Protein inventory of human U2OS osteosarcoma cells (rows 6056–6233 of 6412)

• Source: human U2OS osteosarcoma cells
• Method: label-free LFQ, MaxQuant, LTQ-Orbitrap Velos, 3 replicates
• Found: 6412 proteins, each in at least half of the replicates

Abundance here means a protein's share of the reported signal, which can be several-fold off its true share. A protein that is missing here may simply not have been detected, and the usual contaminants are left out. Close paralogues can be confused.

Oncostatin-M-specific receptor subunit beta (OSMR) [Q99650]: 3.7 ppm, detected in 2 of 3; Ubiquitin/ISG15-conjugating enzyme E2 L6 (UBE2L6) [O14933]: 3.7 ppm, detected in 2 of 3; Protein YIPF4 (YIPF4) [Q9BSR8]: 3.7 ppm, detected in 2 of 3; Carbohydrate sulfotransferase 12 (CHST12) [Q9NRB3]: 3.7 ppm, detected in 2 of 3; Transcription initiation factor TFIID subunit 3 (TAF3) [Q5VWG9]: 3.7 ppm; GPALPP motifs-containing protein 1 (GPALPP1) [Q8IXQ4]: 3.7 ppm; DNA-binding protein RFX7 (RFX7) [Q2KHR2]: 3.7 ppm, detected in 2 of 3; Torsin-2A (TOR2A) [Q5JU69]: 3.7 ppm, detected in 2 of 3; TLE family member 5 (TLE5) [Q08117]: 3.7 ppm, detected in 2 of 3; Homeobox protein TGIF1 (TGIF1) [Q15583]: 3.7 ppm, detected in 2 of 3; E3 ubiquitin-protein ligase ZNRF1 (ZNRF1) [Q8ND25]: 3.7 ppm, detected in 2 of 3; Distal membrane-arm assembly complex protein 2 (DMAC2) [Q9NW81]: 3.7 ppm, detected in 2 of 3; Dehydrogenase/reductase SDR family member 1 (DHRS1) [Q96LJ7]: 3.7 ppm; Mediator of RNA polymerase II transcription subunit 30 (MED30) [Q96HR3]: 3.6 ppm, detected in 2 of 3; Sulfite oxidase, mitochondrial (SUOX) [P51687]: 3.6 ppm, detected in 2 of 3; Solute carrier family 53 member 1 (XPR1) [Q9UBH6]: 3.6 ppm, detected in 2 of 3; GDH/6PGL endoplasmic bifunctional protein (H6PD) [O95479]: 3.6 ppm; Ankyrin repeat and SOCS box protein 3 (ASB3) [Q9Y575]: 3.6 ppm, detected in 2 of 3; BET1 homolog (BET1) [O15155]: 3.6 ppm; Unconventional myosin-IXa (MYO9A) [B2RTY4]: 3.6 ppm, detected in 2 of 3; PHD finger protein 14 (PHF14) [O94880]: 3.6 ppm; Telomerase RNA component interacting RNase (TRIR) [Q9BQ61]: 3.6 ppm; ARL14 effector protein (ARL14EP) [Q8N8R7]: 3.6 ppm; Junctional adhesion molecule C (JAM3) [Q9BX67]: 3.6 ppm, detected in 2 of 3.
Rap guanine nucleotide exchange factor 1 (RAPGEF1) [Q13905]: 3.6 ppm, detected in 2 of 3; Transmembrane protein 161A (TMEM161A) [Q9NX61]: 3.6 ppm; Radical S-adenosyl methionine domain-containing protein 1, mitochondrial (RSAD1) [Q9HA92]: 3.5 ppm, detected in 2 of 3; Intraflagellar transport protein 81 homolog (IFT81) [Q8WYA0]: 3.5 ppm; Dyslexia-associated protein KIAA0319-like protein (KIAA0319L) [Q8IZA0]: 3.5 ppm; Protein phosphatase 1H (PPM1H) [Q9ULR3]: 3.5 ppm; Tyrosine-protein phosphatase non-receptor type 3 (PTPN3) [P26045]: 3.5 ppm, detected in 2 of 3; Transcription factor AP-4 (TFAP4) [Q01664]: 3.5 ppm; ADP-ribosylation factor-like protein 4C (ARL4C) [P56559]: 3.5 ppm; Kelch-like protein 5 (KLHL5) [Q96PQ7]: 3.5 ppm, detected in 2 of 3; WASH complex subunit 2A (WASHC2A/WASHC2C) [Q641Q2]: 3.5 ppm, detected in 2 of 3; Sortilin-related receptor (SORL1) [Q92673]: 3.5 ppm; Transmembrane protein 65 (TMEM65) [Q6PI78]: 3.5 ppm; Flap endonuclease GEN homolog 1 (GEN1) [Q17RS7]: 3.5 ppm, detected in 2 of 3; KIAA0864 protein (KIAA0864) [Q9Y6X7]: 3.5 ppm; 1-acylglycerol-3-phosphate O-acyltransferase ABHD5 (ABHD5) [Q8WTS1]: 3.5 ppm, detected in 2 of 3; NK-tumor recognition protein (NKTR) [P30414]: 3.5 ppm, detected in 2 of 3; Protein Mis18-beta (OIP5) [O43482]: 3.4 ppm; Transmembrane prolyl 4-hydroxylase (P4HTM) [Q9NXG6]: 3.4 ppm, detected in 2 of 3; tRNA (adenine(58)-N(1))-methyltransferase, mitochondrial (TRMT61B) [Q9BVS5]: 3.4 ppm, detected in 2 of 3; Disks large homolog 3 (DLG3) [Q92796]: 3.4 ppm; Zinc finger protein 768 (ZNF768) [Q9H5H4]: 3.4 ppm; Protein ILRUN (ILRUN) [Q9H6K1]: 3.4 ppm, detected in 2 of 3; Protein S100-A14 (S100A14) [Q9HCY8]: 3.4 ppm.
GTPase HRas (HRAS) [P01112]: 3.4 ppm; Succinate dehydrogenase assembly factor 4, mitochondrial (SDHAF4) [Q5VUM1]: 3.4 ppm; E3 SUMO-protein ligase CBX4 (CBX4) [O00257]: 3.4 ppm, detected in 2 of 3; Transmembrane protein 231 (TMEM231) [Q9H6L2]: 3.4 ppm; Vacuolar protein sorting-associated protein 37A (VPS37A) [Q8NEZ2]: 3.3 ppm, detected in 2 of 3; DNA repair protein complementing XP-A cells (XPA) [P23025]: 3.3 ppm; Proteasome subunit beta type-9 (PSMB9) [P28065]: 3.3 ppm; Actin filament-associated protein 1 (AFAP1) [Q8N556]: 3.3 ppm; DNA repair protein RAD51 homolog 2 (RAD51B) [O15315]: 3.3 ppm, detected in 2 of 3; Enoyl-[acyl-carrier-protein] reductase, mitochondrial (MECR) [Q9BV79]: 3.3 ppm; Protein OSCP1 (OSCP1) [Q8WVF1]: 3.3 ppm, detected in 2 of 3; DNA-directed RNA polymerase III subunit RPC6 (POLR3F) [Q9H1D9]: 3.3 ppm, detected in 2 of 3; Cystatin-C (CST3) [P01034]: 3.3 ppm; Ribitol 5-phosphate transferase FKRP (FKRP) [Q9H9S5]: 3.3 ppm, detected in 2 of 3; DENN domain-containing protein 1B (DENND1B) [Q6P3S1]: 3.3 ppm, detected in 2 of 3; GAS2-like protein 1 (GAS2L1) [Q99501]: 3.3 ppm; tRNA (uracil-5-)-methyltransferase homolog B (TRMT2B) [Q96GJ1]: 3.3 ppm, detected in 2 of 3; Pigment epithelium-derived factor (SERPINF1) [P36955]: 3.2 ppm; AP-5 complex subunit beta-1 (AP5B1) [Q2VPB7]: 3.2 ppm, detected in 2 of 3; Rho guanine nucleotide exchange factor 26 (ARHGEF26) [Q96DR7]: 3.2 ppm, detected in 2 of 3; Target of rapamycin complex 2 subunit MAPKAP1 (MAPKAP1) [Q9BPZ7]: 3.2 ppm; Acyl-CoA dehydrogenase family member 10 (ACAD10) [Q6JQN1]: 3.2 ppm; Ankyrin-2 (ANK2) [Q01484]: 3.2 ppm; Cyanocobalamin reductase / alkylcobalamin dealkylase (MMACHC) [Q9Y4U1]: 3.2 ppm, detected in 2 of 3.
Cell cycle checkpoint control protein RAD9A (RAD9A) [Q99638]: 3.2 ppm, detected in 2 of 3; rRNA methyltransferase 1, mitochondrial (MRM1) [Q6IN84]: 3.2 ppm, detected in 2 of 3; Synaptosomal-associated protein 47 (SNAP47) [Q5SQN1]: 3.2 ppm, detected in 2 of 3; Mixed lineage kinase domain-like protein (MLKL) [Q8NB16]: 3.2 ppm, detected in 2 of 3; SEC14 domain and spectrin repeat-containing protein 1 (SESTD1) [Q86VW0]: 3.2 ppm, detected in 2 of 3; Centrosomal protein 20 (CEP20) [Q96NB1]: 3.2 ppm, detected in 2 of 3; Selenocysteine insertion sequence-binding protein 2-like (SECISBP2L) [Q93073]: 3.2 ppm; Hepatocyte growth factor receptor (MET) [P08581]: 3.2 ppm; Gem-associated protein 2 (GEMIN2) [O14893]: 3.2 ppm; 18S rRNA aminocarboxypropyltransferase (TSR3) [Q9UJK0]: 3.2 ppm; Lipid droplet-associated hydrolase (LDAH) [Q9H6V9]: 3.2 ppm; Capping protein, Arp2/3 and myosin-I linker protein 2 (CARMIL2) [Q6F5E8]: 3.1 ppm, detected in 2 of 3; Echinoderm microtubule-associated protein-like 1 (EML1) [O00423]: 3.1 ppm; Cyclin-A2 (CCNA2) [P20248]: 3.1 ppm; Cip1-interacting zinc finger protein (CIZ1) [Q9ULV3]: 3.1 ppm; Sodium/myo-inositol cotransporter (SLC5A3) [P53794]: 3.1 ppm, detected in 2 of 3; NAD-dependent protein deacylase sirtuin-5, mitochondrial (SIRT5) [Q9NXA8]: 3.1 ppm, detected in 2 of 3; Rap1 GTPase-activating protein 2 (RAP1GAP2) [Q684P5]: 3.1 ppm, detected in 2 of 3; Glia-derived nexin (SERPINE2) [P07093]: 3.1 ppm, detected in 2 of 3; Glycerol-3-phosphate acyltransferase 1, mitochondrial (GPAM) [Q9HCL2]: 3.1 ppm; CAAX prenyl protease 2 (RCE1) [Q9Y256]: 3.1 ppm; Zinc finger protein 740 (ZNF740) [Q8NDX6]: 3.1 ppm, detected in 2 of 3; Claudin-3 (CLDN3) [O15551]: 3.1 ppm, detected in 2 of 3; E3 SUMO-protein ligase NSE2 (NSMCE2) [Q96MF7]: 3.1 ppm, detected in 2 of 3.
Zinc finger and BTB domain-containing protein 20 (ZBTB20) [Q9HC78]: 3.1 ppm, detected in 2 of 3; tRNA wybutosine-synthesizing protein 4 (LCMT2) [O60294]: 3.1 ppm; CUE domain-containing protein 1 (CUEDC1) [Q9NWM3]: 3 ppm; Protein FAM171A1 (FAM171A1) [Q5VUB5]: 3 ppm; Bis(5'-adenosyl)-triphosphatase (FHIT) [P49789]: 3 ppm; Cell division cycle-associated protein 3 (CDCA3) [Q99618]: 3 ppm, detected in 2 of 3; Sodium-coupled neutral amino acid transporter 5 (SLC38A5) [Q8WUX1]: 3 ppm, detected in 2 of 3; U5 small nuclear ribonucleoprotein TSSC4 (TSSC4) [Q9Y5U2]: 3 ppm, detected in 2 of 3; Large neutral amino acids transporter small subunit 3 (SLC43A1) [O75387]: 3 ppm; E3 SUMO-protein ligase PIAS1 (PIAS1) [O75925]: 3 ppm, detected in 2 of 3; Beta-1,4-glucuronyltransferase 1 (B4GAT1) [O43505]: 3 ppm; [Pyruvate dehydrogenase (acetyl-transferring)] kinase isozyme 1, mitochondrial (PDK1) [Q15118]: 3 ppm; Patatin-like phospholipase domain-containing protein 4 (PNPLA4) [P41247]: 3 ppm, detected in 2 of 3; Phospholipid phosphatase 3 (PLPP3) [O14495]: 3 ppm; FIGNL1-interacting regulator of recombination and mitosis (FIRRM) [Q9NSG2]: 3 ppm; TGF-beta receptor type-1 (TGFBR1) [P36897]: 3 ppm, detected in 2 of 3; Dolichyl-diphosphooligosaccharide--protein glycosyltransferase subunit TUSC3 (TUSC3) [Q13454]: 2.9 ppm, detected in 2 of 3; cDNA FLJ16146 fis, clone BRAMY2040159, highly similar to Homo sapiens MRIP-1 mRNA (Q6ZNF7): 2.9 ppm; Protein-associating with the carboxyl-terminal domain of ezrin (SCYL3) [Q8IZE3]: 2.9 ppm, detected in 2 of 3; SAM and SH3 domain-containing protein 1 (SASH1) [O94885]: 2.9 ppm, detected in 2 of 3; Fructosamine-3-kinase (FN3K) [Q9H479]: 2.9 ppm; Protein phosphatase 1D (PPM1D) [O15297]: 2.9 ppm; Carboxypeptidase M (CPM) [P14384]: 2.9 ppm, detected in 2 of 3; Cyclin-L2 (CCNL2) [Q96S94]: 2.9 ppm.
Kelch-like protein 22 (KLHL22) [Q53GT1]: 2.9 ppm, detected in 2 of 3; tRNA:m(4)X modification enzyme TRM13 homolog (TRMT13) [Q9NUP7]: 2.9 ppm; UDP-glucose:glycoprotein glucosyltransferase 2 (UGGT2) [Q9NYU1]: 2.9 ppm, detected in 2 of 3; Dedicator of cytokinesis protein 11 (DOCK11) [Q5JSL3]: 2.9 ppm; RNA polymerase I-specific transcription initiation factor RRN3 (RRN3) [Q9NYV6]: 2.8 ppm, detected in 2 of 3; Epithelial cell adhesion molecule (EPCAM) [P16422]: 2.8 ppm; Speckle-type POZ protein (SPOP) [O43791]: 2.8 ppm, detected in 2 of 3; DNA repair protein XRCC3 (XRCC3) [O43542]: 2.8 ppm; Tudor and KH domain-containing protein (TDRKH) [Q9Y2W6]: 2.8 ppm; NADH dehydrogenase [ubiquinone] 1 alpha subcomplex subunit 7 (NDUFA7) [O95182]: 2.8 ppm, detected in 2 of 3; Glutathione peroxidase 2 (GPX2) [P18283]: 2.8 ppm, detected in 2 of 3; E3 ubiquitin-protein ligase RNFT1 (RNFT1) [Q5M7Z0]: 2.8 ppm, detected in 2 of 3; HEAT repeat-containing protein 3 (HEATR3) [Q7Z4Q2]: 2.8 ppm; Phosphatidate cytidylyltransferase 2 (CDS2) [O95674]: 2.8 ppm, detected in 2 of 3; Short-chain specific acyl-CoA dehydrogenase, mitochondrial (ACADS) [P16219]: 2.8 ppm; Cytochrome c oxidase subunit 3 (MT-CO3) [P00414]: 2.8 ppm, detected in 2 of 3; Choline dehydrogenase, mitochondrial (CHDH) [Q8NE62]: 2.8 ppm; EEIG family member 2 (EEIG2) [Q5T8I3]: 2.8 ppm, detected in 2 of 3; Pre-B-cell leukemia transcription factor 1 (PBX1) [P40424]: 2.8 ppm; Transient receptor potential cation channel subfamily M member 4 (TRPM4) [Q8TD43]: 2.7 ppm, detected in 2 of 3; Mitogen-activated protein kinase 13 (MAPK13) [O15264]: 2.7 ppm; KAT8 regulatory NSL complex subunit 2 (KANSL2) [Q9H9L4]: 2.7 ppm, detected in 2 of 3; Homeobox-containing protein 1 (HMBOX1) [Q6NT76]: 2.7 ppm, detected in 2 of 3; Liprin-beta-2 (PPFIBP2) [Q8ND30]: 2.7 ppm.
cGMP-dependent protein kinase 1 (PRKG1) [Q13976]: 2.7 ppm, detected in 2 of 3; Cytochrome P450 4X1 (CYP4X1) [Q8N118]: 2.7 ppm, detected in 2 of 3; Zinc finger protein AEBP2 (AEBP2) [Q6ZN18]: 2.7 ppm, detected in 2 of 3; tRNA wybutosine-synthesizing protein 3 homolog (TYW3) [Q6IPR3]: 2.7 ppm, detected in 2 of 3; Microtubule nucleation factor SSNA1 (SSNA1) [O43805]: 2.7 ppm; 1-phosphatidylinositol 4,5-bisphosphate phosphodiesterase beta-1 (PLCB1) [Q9NQ66]: 2.7 ppm, detected in 2 of 3; Microtubule organization protein AKNA (AKNA) [Q7Z591]: 2.7 ppm, detected in 2 of 3; U6 snRNA-associated Sm-like protein LSm3 (LSM3) [P62310]: 2.6 ppm; Arf-GAP domain and FG repeat-containing protein 2 (AGFG2) [O95081]: 2.6 ppm; Citramalyl-CoA lyase, mitochondrial (CLYBL) [Q8N0X4]: 2.6 ppm; Ubiquitin-conjugating enzyme E2 J2 (UBE2J2) [Q8N2K1]: 2.6 ppm, detected in 2 of 3; DNA-binding protein RFXANK (RFXANK) [O14593]: 2.6 ppm, detected in 2 of 3; WD repeat-containing protein 54 (WDR54) [Q9H977]: 2.6 ppm, detected in 2 of 3; Cell division cycle-associated protein 7 (CDCA7) [Q9BWT1]: 2.6 ppm, detected in 2 of 3; Solute carrier family 2, facilitated glucose transporter member 6 (SLC2A6) [Q9UGQ3]: 2.6 ppm, detected in 2 of 3; Kinase suppressor of Ras 1 (KSR1) [Q8IVT5]: 2.6 ppm, detected in 2 of 3; BTB/POZ domain-containing protein KCTD18 (KCTD18) [Q6PI47]: 2.6 ppm; Galactocerebrosidase (GALC) [P54803]: 2.6 ppm, detected in 2 of 3; Breakpoint cluster region protein (BCR) [P11274]: 2.6 ppm, detected in 2 of 3; Ceramide-1-phosphate transfer protein (CPTP) [Q5TA50]: 2.6 ppm; NADH-ubiquinone oxidoreductase chain 5 (MT-ND5) [P03915]: 2.6 ppm, detected in 2 of 3; Sex comb on midleg-like protein 2 (SCML2) [Q9UQR0]: 2.5 ppm; Glutathione peroxidase 7 (GPX7) [Q96SL4]: 2.5 ppm, detected in 2 of 3; CKLF-like MARVEL transmembrane domain-containing protein 3 (CMTM3) [Q96MX0]: 2.5 ppm, detected in 2 of 3.
Multivesicular body subunit 12B (MVB12B) [Q9H7P6]: 2.5 ppm, detected in 2 of 3; All trans-polyprenyl-diphosphate synthase PDSS1 (PDSS1) [Q5T2R2]: 2.5 ppm; GTP-binding protein 8 (GTPBP8) [Q8N3Z3]: 2.5 ppm, detected in 2 of 3; Endonuclease 8-like 2 (NEIL2) [Q969S2]: 2.5 ppm, detected in 2 of 3; Zinc finger protein 687 (ZNF687) [Q8N1G0]: 2.5 ppm, detected in 2 of 3; GPN-loop GTPase 2 (GPN2) [Q9H9Y4]: 2.5 ppm, detected in 2 of 3; Ras-related protein Rab-2B (RAB2B) [Q8WUD1]: 2.5 ppm, detected in 2 of 3; Inositol-trisphosphate 3-kinase A (ITPKA) [P23677]: 2.5 ppm, detected in 2 of 3; AN1-type zinc finger protein 2B (ZFAND2B) [Q8WV99]: 2.5 ppm, detected in 2 of 3; Zinc finger MYND domain-containing protein 11 (ZMYND11) [Q15326]: 2.5 ppm, detected in 2 of 3.